Title: Candida albicans RPN8 (26S proteasome regulatory subunit RPN8) [A0A1D8PNA8]

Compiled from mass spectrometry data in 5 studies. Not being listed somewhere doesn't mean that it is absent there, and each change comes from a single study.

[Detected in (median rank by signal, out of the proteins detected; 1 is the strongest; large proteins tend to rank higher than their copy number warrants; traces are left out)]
cultured cells | rank 310 of 3600 (3 studies, 280 to 360)
bone marrow-derived macrophages (Mus musculus with Candida albicans) | rank 2800 of 9300 (1 study)

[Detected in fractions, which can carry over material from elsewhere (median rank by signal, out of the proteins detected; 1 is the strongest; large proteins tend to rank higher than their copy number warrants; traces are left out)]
cultured cells, mitochondria | rank 480 of 2000 (1 study)